**Coro6 (Coronin-6), Mus musculus**

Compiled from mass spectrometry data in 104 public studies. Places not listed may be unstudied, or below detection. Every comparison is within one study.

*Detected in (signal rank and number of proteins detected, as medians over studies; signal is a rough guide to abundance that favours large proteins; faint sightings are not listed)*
• extensor digitorum longus muscle — #720 of 3400 (2 studies, 510 to 940)
• soleus muscle — #850 of 4500 (6 studies, 370 to 1000)
• skeletal muscle fibers — #500 of 1500 (3 studies, 400 to 640)
• muscle — #830 of 3500 (1 study)
• cardiomyocytes — #1200 of 5800 (2 studies, 1100 to 1200)
• left ventricle — #1100 of 4800 (5 studies, 930 to 2700)
• heart infarct border zone — #960 of 2900 (1 study)
• triceps brachii muscle — #880 of 2000 (1 study)
• skeletal muscle — #1200 of 3700 (12 studies, middle half 900 to 1400)
• heart left ventricle — #1000 of 2500 (6 studies, 570 to 2500)
• heart — #1300 of 4200 (24 studies, middle half 1200 to 1500)
• gastrocnemius muscle — #1100 of 3100 (6 studies, 1000 to 1300)
• quadriceps muscle — #1300 of 4000 (3 studies, 1300 to 1400)
• right ventricle — #1500 of 4900 (3 studies, 1100 to 2500)
• striatum — #2000 of 7800 (3 studies, 1600 to 5600)
• flexor digitorum brevis muscle — #940 of 1700 (1 study)
• tibialis anterior muscle — #1100 of 2000 (3 studies, 550 to 1400)
• right atrium — #1800 of 5500 (2 studies, 1000 to 2600)
• spinal cord — #1900 of 5400 (2 studies, 1600 to 2200)
• diaphragm — #2100 of 6100 (1 study)
• left atrium — #2000 of 5300 (2 studies, 890 to 3100)
• thalamus — #3400 of 8800 (1 study)
• muscle stem cells — #3100 of 6900 (1 study)
• cerebellum — #3100 of 6800 (2 studies, 1700 to 4500)
• colon (Mus musculus with Citrobacter rodentium) — #2800 of 4700 (1 study)
• cardiac outflow tract — #3300 of 6200 (1 study)
• anterior presomitic mesoderm — #3800 of 7800 (1 study)
• brain — #3600 of 6900 (12 studies, middle half 3000 to 4200)
• posterior presomitic mesoderm — #3900 of 7800 (1 study)
• somites — #3900 of 7800 (1 study)
• cerebral cortex — #3800 of 7000 (4 studies, 3300 to 5600)
• thoracic aorta — #4200 of 7900 (1 study)
• dorsal root ganglion — #4600 of 8800 (2 studies, 4200 to 4900)
• liver — #5300 of 11000 (1 study)
• kidney — #5400 of 11000 (1 study)
• hypothalamus — #4200 of 6300 (1 study)
• hippocampus — #4400 of 6700 (7 studies, 2500 to 5400)
• prefrontal cortex — #4400 of 6300 (2 studies, 4300 to 4400)

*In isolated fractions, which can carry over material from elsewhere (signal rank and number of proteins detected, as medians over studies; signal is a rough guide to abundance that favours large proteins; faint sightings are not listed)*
• skeletal muscle, insoluble fraction — #530 of 1800 (1 study)
• heart left ventricle, soluble fraction — #820 of 3800 (1 study)
• striatum, synaptosomes — #1600 of 7800 (1 study)

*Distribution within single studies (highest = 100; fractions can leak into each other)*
• brain 100, liver 37, kidney 34
• heart 100, skeletal muscle 93, brain 17
• dorsal spinal cord 100, dorsal root ganglion 34, sciatic nerve 26
• tectum 100, cerebellum 75, frontal cortex 66, olfactory bulb 61, down to septum 27

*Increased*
• 4 weeks vs 1 week of age, in brain of C57BL/6J mice: 1.8x (n=9)
• heterozygous Chchd10 mutant knock-in vs wild type, in heart tissue of mice: 1.5x (n=4)
• cardiac-specific Cox10 knockout vs wild type, in heart of young mice: 1.5x (n=5)
• ERK inhibitor (24 h) vs DMSO, in primary myoblasts isolated from mouse gastrocnemius muscle and expanded in culture: 7.6x (n=3)
• 4 weeks vs 1 week of age, in spleen of C57BL/6J mice: 3.4x (n=10)

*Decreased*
• T-cadherin siRNA vs control siRNA, in C2C12 mouse myotubes: 1.6x (n=4)
• spared nerve injury vs sham surgery, 14 days after, in sciatic nerve of 4-week-old male mice: 1.6x (n=6)
• p300/CBP double knockout (day 5) vs wild type, in tibialis anterior skeletal muscle of adult mice: 1.3x (n=3)

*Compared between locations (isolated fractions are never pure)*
• dorsal spinal cord vs dorsal root ganglia, in Mus musculus: 2.8x higher (n=6)
• kidney vs brain, in Mus musculus: 3x lower (n=2)
• liver vs brain, in Mus musculus: 2.7x lower (n=2)